**Superoxide dismutase (LOC100193398), Zea mays**

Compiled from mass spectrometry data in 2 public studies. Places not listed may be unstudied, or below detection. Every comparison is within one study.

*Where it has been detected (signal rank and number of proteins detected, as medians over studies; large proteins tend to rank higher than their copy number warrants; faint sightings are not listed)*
• embryo	no. 550 of 1400 (1 study)
• callus	no. 700 of 1400 (1 study)
• leaf	no. 950 of 1500 (1 study)

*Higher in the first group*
• callus induced from immature embryo (one month) vs immature embryo — callus induced in culture from immature zygotic embryos of maize Tuxpeño VS-535 vs immature zygotic embryos of maize Tuxpeño VS-535 — 2.3-fold (n=3)
• mature embryo vs immature embryo — mature zygotic embryos of maize Tuxpeño VS-535 vs immature zygotic embryos of maize Tuxpeño VS-535 — 3.5-fold (n=3)
• PEG osmotic stress vs control in tolerant line — leaves of popcorn maize seedlings of the osmotic-tolerant inbred line 1824-2 — 13-fold (n=3)
• PEG osmotic stress vs control in sensitive line — leaves of popcorn maize seedlings of the osmotic-sensitive inbred line 1877-3 — 3.1-fold (n=3)